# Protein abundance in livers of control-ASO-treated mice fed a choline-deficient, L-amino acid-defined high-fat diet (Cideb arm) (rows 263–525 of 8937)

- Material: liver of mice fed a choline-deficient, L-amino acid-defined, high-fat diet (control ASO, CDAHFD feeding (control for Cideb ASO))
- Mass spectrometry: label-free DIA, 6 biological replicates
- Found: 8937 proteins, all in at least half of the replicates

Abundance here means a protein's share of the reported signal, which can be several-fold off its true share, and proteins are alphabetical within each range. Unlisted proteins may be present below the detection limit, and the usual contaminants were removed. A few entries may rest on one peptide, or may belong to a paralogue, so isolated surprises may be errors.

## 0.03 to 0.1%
Aass (Alpha-aminoadipic semialdehyde synthase, mitochondrial); Abat (4-aminobutyrate aminotransferase, mitochondrial); Abcd3 (ATP-binding cassette sub-family D member 3); Abhd14b (Putative protein-lysine deacylase ABHD14B); Acadvl (Very long-chain specific acyl-CoA dehydrogenase, mitochondrial); Aco1 (Cytoplasmic aconitate hydratase); Acox1 (Peroxisomal acyl-coenzyme A oxidase 1); Acox2 (Peroxisomal acyl-coenzyme A oxidase 2); Acsl5 (Long-chain-fatty-acid--CoA ligase 5); Acsm1 (Acyl-coenzyme A synthetase ACSM1, mitochondrial); Actn4/Actn1/Actn3/… (Alpha-actinin-4); Agmat (Guanidino acid hydrolase, mitochondrial); Aifm1 (Apoptosis-inducing factor 1, mitochondrial); Akr1c13 (Aldo-keto reductase family 1 member C13); Akr7a2 (Aflatoxin B1 aldehyde reductase member 2); Alad (Delta-aminolevulinic acid dehydratase); Aldh1a7 (Aldehyde dehydrogenase, cytosolic 1); Aldh3a2 (Aldehyde dehydrogenase family 3 member A2); Aldh8a1 (2-aminomuconic semialdehyde dehydrogenase); Aldh9a1 (4-trimethylaminobutyraldehyde dehydrogenase); Anp32a (Acidic leucine-rich nuclear phosphoprotein 32 family member A); Anxa6 (Annexin A6); Aox3 (Aldehyde oxidase 3); Arpc4 (Actin-related protein 2/3 complex subunit 4); Aspdh (Aspartate dehydrogenase domain-containing protein).
Atp1a1 (Sodium/potassium-transporting ATPase subunit alpha-1); Blvrb (Flavin reductase (NADPH)); C3 (Complement C3); Canx (Calnexin); Cct8 (T-complex protein 1 subunit theta); Ces1 (Liver carboxylesterase 1); Ces1c (Carboxylesterase 1C); Ces2a (Pyrethroid hydrolase Ces2a); Ces2e (Pyrethroid hydrolase Ces2e); Cisd1 (CDGSH iron-sulfur domain-containing protein 1); Comt (Catechol O-methyltransferase); Cox5b (Cytochrome c oxidase subunit 5B, mitochondrial); Cox6b1 (Cytochrome c oxidase subunit 6B1); Cpt2 (Carnitine O-palmitoyltransferase 2, mitochondrial); Creg1 (Protein CREG1); Crot (Peroxisomal carnitine O-octanoyltransferase); Cryz (Quinone oxidoreductase); Cs (Citrate synthase, mitochondrial); Cth (Cystathionine gamma-lyase); Ctsd (Cathepsin D); Ctsz (Cathepsin Z); Cycs (Cytochrome c, somatic); Cyp1a2 (Cytochrome P450 1A2); Cyp27a1 (Sterol 26-hydroxylase, mitochondrial); Cyp2a5 (Cytochrome P450 2A5).
Cyp2f2 (Cytochrome P450 2F2); Cyp3a13 (Cytochrome P450 3A13); Ddost (Dolichyl-diphosphooligosaccharide--protein glycosyltransferase 48 kDa subunit); Ddt (D-dopachrome decarboxylase); Ddx17 (Probable ATP-dependent RNA helicase DDX17); Ddx3x (ATP-dependent RNA helicase DDX3X); Decr1 (2,4-dienoyl-CoA reductase [(3E)-enoyl-CoA-producing], mitochondrial); Dhdh (Trans-1,2-dihydrobenzene-1,2-diol dehydrogenase); Dhrs1 (Dehydrogenase/reductase SDR family member 1); Dhrs4 (Dehydrogenase/reductase SDR family member 4); Dld (Dihydrolipoyl dehydrogenase, mitochondrial); Dlst (Dihydrolipoyllysine-residue succinyltransferase component of 2-oxoglutarate dehydrogenase complex, mitochondrial); Dpys (Dihydropyrimidinase); Dstn (Destrin); Echdc2 (Enoyl-CoA hydratase domain-containing protein 2, mitochondrial); Eef1d (Elongation factor 1-delta); Eef1g (Elongation factor 1-gamma); Ehhadh (Peroxisomal bifunctional enzyme); Ephx1 (Epoxide hydrolase 1); Etfdh (Electron transfer flavoprotein-ubiquinone oxidoreductase, mitochondrial); Ethe1 (Persulfide dioxygenase ETHE1, mitochondrial); Fga (Fibrinogen alpha chain); Fgb (Fibrinogen beta chain); Fh (Fumarate hydratase, mitochondrial); Fmo1 (Flavin-containing monooxygenase 1).
Ftcd (Formimidoyltransferase-cyclodeaminase); Ftl1 (Ferritin light chain 1); Fxyd1 (Phospholemman); Galm (Galactose mutarotase); Ganab (Neutral alpha-glucosidase AB); Gc (Vitamin D-binding protein); Gclc (Glutamate--cysteine ligase catalytic subunit); Gclm (Glutamate--cysteine ligase regulatory subunit); Gdi2 (Rab GDP dissociation inhibitor beta); Gpi (Glucose-6-phosphate isomerase); Gsta2/Gsta1 (Glutathione S-transferase A2); Gstk1 (Glutathione S-transferase kappa 1); Gstm4/Gstm2 (Glutathione S-transferase Mu 4); Gstt1 (Glutathione S-transferase theta-1); H1-0 (Histone H1.0); H2az2/H2az1 (Histone H2A.V); H6pd (GDH/6PGL endoplasmic bifunctional protein); Hacl1 (2-hydroxyacyl-CoA lyase 1); Hagh (Hydroxyacylglutathione hydrolase, mitochondrial); Hdlbp (Vigilin); Hibadh (3-hydroxyisobutyrate dehydrogenase, mitochondrial); Hibch (3-hydroxyisobutyryl-CoA hydrolase, mitochondrial); Hint1 (Adenosine 5'-monophosphoramidase HINT1); Hmgb1 (High mobility group protein B1); Hmgcl (Hydroxymethylglutaryl-CoA lyase, mitochondrial).
Hnrnph1 (Heterogeneous nuclear ribonucleoprotein H); Hnrnpu (Heterogeneous nuclear ribonucleoprotein U); Hsd17b2 (Estradiol 17-beta-dehydrogenase 2); Hsd17b8 ((3R)-3-hydroxyacyl-CoA dehydrogenase); Hyou1 (Hypoxia up-regulated protein 1); Idh2 (Isocitrate dehydrogenase [NADP], mitochondrial); Iqgap2 (Ras GTPase-activating-like protein IQGAP2); Ivd (Isovaleryl-CoA dehydrogenase, mitochondrial); Khk (Ketohexokinase); Kmo (Kynurenine 3-monooxygenase); Kyat3 (Kynurenine--oxoglutarate transaminase 3); Kynu (Kynureninase); Lactb2 (Endoribonuclease LACTB2); Lasp1 (LIM and SH3 domain protein 1); Lcp1 (Plastin-2); Lipa (Lysosomal acid lipase/cholesteryl ester hydrolase); Me1 (NADP-dependent malic enzyme); Mettl7a1 (Methyltransferase like 7A1); Msra (Mitochondrial peptide methionine sulfoxide reductase); Mtarc2 (Mitochondrial amidoxime reducing component 2); Mug1 (Murinoglobulin-1); Myh9 (Myosin-9); Myl6 (Myosin light polypeptide 6); Naca (Nascent polypeptide-associated complex subunit alpha, muscle-specific form); Nat8f2 (N-acetyltransferase family 8 member 2).
Ndrg2 (Protein NDRG2); Ndufa10 (NADH dehydrogenase [ubiquinone] 1 alpha subcomplex subunit 10, mitochondrial); Ndufa7 (NADH dehydrogenase [ubiquinone] 1 alpha subcomplex subunit 7); Ndufa8 (NADH dehydrogenase [ubiquinone] 1 alpha subcomplex subunit 8); Ndufb10 (NADH dehydrogenase [ubiquinone] 1 beta subcomplex subunit 10); Ndufb5 (NADH dehydrogenase [ubiquinone] 1 beta subcomplex subunit 5, mitochondrial); Ndufs1 (NADH-ubiquinone oxidoreductase 75 kDa subunit, mitochondrial); Ndufv2 (NADH dehydrogenase [ubiquinone] flavoprotein 2, mitochondrial); Nherf1 (Na(+)/H(+) exchange regulatory cofactor NHE-RF1); Nipsnap3b (Protein NipSnap homolog 3B); Nit2 (Omega-amidase NIT2); Nqo2 (Ribosyldihydronicotinamide dehydrogenase [quinone]); Nsdhl (Sterol-4-alpha-carboxylate 3-dehydrogenase, decarboxylating); Pabpc1l/Pabpc1 (Polyadenylate-binding protein 1-like); Pbld1 (Phenazine biosynthesis-like domain-containing protein 1); Pcbp2 (Poly(rC)-binding protein 2); Pdha1 (Pyruvate dehydrogenase E1 component subunit alpha, somatic form, mitochondrial); Pdhb (Pyruvate dehydrogenase E1 component subunit beta, mitochondrial); Pdia4 (Protein disulfide-isomerase A4); Pdia5 (Protein disulfide-isomerase A5); Pecr (Peroxisomal trans-2-enoyl-CoA reductase); Pfn1 (Profilin-1); Pgam1 (Phosphoglycerate mutase 1); Pgrmc2 (Membrane-associated progesterone receptor component 2); Phb1 (Prohibitin 1).
Phb2 (Prohibitin-2); Pipox (Peroxisomal sarcosine oxidase); Pklr (Pyruvate kinase PKLR); Pkm (Pyruvate kinase PKM); Pnp (Purine nucleoside phosphorylase); Pnpo (Pyridoxine-5'-phosphate oxidase); Por (NADPH--cytochrome P450 reductase); Prdx3 (Thioredoxin-dependent peroxide reductase, mitochondrial); Psma1 (Proteasome subunit alpha type-1); Psma4 (Proteasome subunit alpha type-4); Psma6 (Proteasome subunit alpha type-6); Psma7 (Proteasome subunit alpha type-7); Psmb4 (Proteasome subunit beta type-4); Psmb6 (Proteasome subunit beta type-6); Psme1 (Proteasome activator complex subunit 1); Pzp (Pregnancy zone protein); Q91V76 (Ester hydrolase C11orf54 homolog); Qprt (Nicotinate-nucleotide pyrophosphorylase [carboxylating]); Rab1b/Rab1a (Ras-related protein Rab-1B); Ran (GTP-binding nuclear protein Ran); Rbp4 (Retinol-binding protein 4); Rpl10/Rpl10l (Large ribosomal subunit protein uL16); Rpl10a (Large ribosomal subunit protein uL1); Rpl13 (Large ribosomal subunit protein eL13); Rpl13a (Large ribosomal subunit protein uL13).
Rpl17 (Large ribosomal subunit protein uL22); Rpl18 (Large ribosomal subunit protein eL18); Rpl21 (Large ribosomal subunit protein eL21); Rpl23 (Large ribosomal subunit protein uL14); Rpl23a (Large ribosomal subunit protein uL23); Rpl24 (Large ribosomal subunit protein eL24); Rpl30 (Large ribosomal subunit protein eL30); Rpl36 (Large ribosomal subunit protein eL36); Rpl38 (Large ribosomal subunit protein eL38); Rpl4 (Large ribosomal subunit protein uL4); Rpl5 (Large ribosomal subunit protein uL18); Rpl6 (Large ribosomal subunit protein eL6); Rpl7 (Large ribosomal subunit protein uL30); Rpl9 (Large ribosomal subunit protein uL6); Rplp0 (Large ribosomal subunit protein uL10); Rpn1 (Dolichyl-diphosphooligosaccharide--protein glycosyltransferase subunit 1); Rpn2 (Dolichyl-diphosphooligosaccharide--protein glycosyltransferase subunit 2); Rps11 (Small ribosomal subunit protein uS17); Rps15 (Small ribosomal subunit protein uS19); Rps15a (Small ribosomal subunit protein uS8); Rps17 (Small ribosomal subunit protein eS17); Rps19 (Small ribosomal subunit protein eS19); Rps2 (Small ribosomal subunit protein uS5); Rps21 (Small ribosomal subunit protein eS21); Rps23 (Small ribosomal subunit protein uS12).
Rps24 (Small ribosomal subunit protein eS24); Rps26 (Small ribosomal subunit protein eS26); Rps4x (Small ribosomal subunit protein eS4); Rps9 (Small ribosomal subunit protein uS4); Sar1b (Small COPII coat GTPase SAR1B); Sdhb (Succinate dehydrogenase [ubiquinone] iron-sulfur subunit, mitochondrial); Sec14l2 (SEC14-like protein 2); Sec14l4 (SEC14-like protein 4); Sec61b (Protein transport protein Sec61 subunit beta); Serpina1a/Serpina1c (Alpha-1-antitrypsin 1-1); Serpina1b (Alpha-1-antitrypsin 1-2); Shmt1 (Serine hydroxymethyltransferase, cytosolic); Shmt2 (Serine hydroxymethyltransferase, mitochondrial); Slc25a1 (Tricarboxylate transport protein, mitochondrial); Slc25a13 (Electrogenic aspartate/glutamate antiporter SLC25A13, mitochondrial); Snd1 (Staphylococcal nuclease domain-containing protein 1); Sod1 (Superoxide dismutase [Cu-Zn]); Spr (Sepiapterin reductase); Ssr1 (Translocon-associated protein subunit alpha); Ssr4 (Translocon-associated protein subunit delta); Sucla2 (Succinate--CoA ligase [ADP-forming] subunit beta, mitochondrial); Suclg1 (Succinate--CoA ligase [ADP/GDP-forming] subunit alpha, mitochondrial); Suclg2 (Succinate--CoA ligase [GDP-forming] subunit beta, mitochondrial); Sult1d1 (Sulfotransferase 1 family member D1); Surf4 (Surfeit locus protein 4).
Taldo1 (Transaldolase); Tecr (Very-long-chain enoyl-CoA reductase); Tmed10 (Transmembrane emp24 domain-containing protein 10); Tpm3 (Tropomyosin alpha-3 chain); Tpp1 (Tripeptidyl-peptidase 1); Ttc36 (Tetratricopeptide repeat protein 36); Tufm (Elongation factor Tu, mitochondrial); Txndc5 (Thioredoxin domain-containing protein 5); Ube2d2/Ube2d2b/Ube2d3 (Ubiquitin-conjugating enzyme E2 D2); Ugdh (UDP-glucose 6-dehydrogenase); Ugt1a1 (UDP-glucuronosyltransferase 1A1); Ugt2b36 (UDP-glucuronosyltransferase); Ugt2b37 (UDP-glucuronosyltransferase); Ugt3a2 (UDP-glucuronosyltransferase 3A2); Uqcrb (Cytochrome b-c1 complex subunit 7); Vapa (Vesicle-associated membrane protein-associated protein A); Vdac3 (Non-selective voltage-gated ion channel VDAC3); Ywhag (14-3-3 protein gamma).

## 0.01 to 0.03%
Aldoa (Fructose-bisphosphate aldolase A); Cbr1 (Carbonyl reductase [NADPH] 1); Ces2c (Acylcarnitine hydrolase); Cmpk1 (UMP-CMP kinase); Cyp4a14 (Cytochrome P450 4A14); Eef1b (Elongation factor 1-beta); Eif3j2/Eif3j1 (Eukaryotic translation initiation factor 3 subunit J-B); Fdx1 (Adrenodoxin, mitochondrial); Fn1 (Fibronectin); Gatd3 (Glutamine amidotransferase-like class 1 domain-containing protein 3, mitochondrial); Ndufs7 (NADH dehydrogenase [ubiquinone] iron-sulfur protein 7, mitochondrial); Prkcsh (Glucosidase 2 subunit beta); Rab7a (Ras-related protein Rab-7a); Rpl12 (Large ribosomal subunit protein uL11); Rpl37a (Large ribosomal subunit protein eL43).
St13 (Hsc70-interacting protein); Stip1 (Stress-induced-phosphoprotein 1); Tgm2 (Protein-glutamine gamma-glutamyltransferase 2); Uba1y/Uba1 (Ubiquitin-like modifier-activating enzyme 1 Y); Vdac2 (Non-selective voltage-gated ion channel VDAC2).